**PDZ GRASP-type domain-containing protein (orf19.71), Candida albicans**

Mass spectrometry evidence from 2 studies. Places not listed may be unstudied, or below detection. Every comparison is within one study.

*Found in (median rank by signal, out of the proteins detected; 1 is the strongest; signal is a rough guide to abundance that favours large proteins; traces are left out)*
* cultured cells — #2200 of 3300 (1 study)
* bone marrow-derived macrophages (Mus musculus with Candida albicans) — #5800 of 9300 (1 study)

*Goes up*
* Candida albicans SC5314 cells; Lee medium vs YNB minimal medium: 2.3× (n=4)